Drosophila melanogaster unk RING finger protein unkempt

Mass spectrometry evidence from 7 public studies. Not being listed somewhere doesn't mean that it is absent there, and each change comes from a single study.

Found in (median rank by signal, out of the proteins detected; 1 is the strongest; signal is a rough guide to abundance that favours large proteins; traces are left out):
  S2R+ cells  #1500 of 4200 (1 study)
  prepupa  #2300 of 6900 (1 study)
  head  #3600 of 6200 (2 studies, 3500 to 3800)
  larva  #3500 of 5000 (1 study)

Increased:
  midguts of w1118 Drosophila melanogaster animals | 0 h RPF vs -4 h RPF | 1.8x (n=4)

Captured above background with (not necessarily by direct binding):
  anti-GFP pull-downs from Drosophila S2 cells vs anti-GFP pull-downs from Drosophila S2 cells expressing GFP | detour:GFP pull-down vs GFP alone | quantified only in detour:GFP (n=3)
  anti-GFP pull-downs from salivary glands of third instar Drosophila melanogaster larvae | MIM-Emerald pull-down vs yw control pull-down | 3.5x (n=4)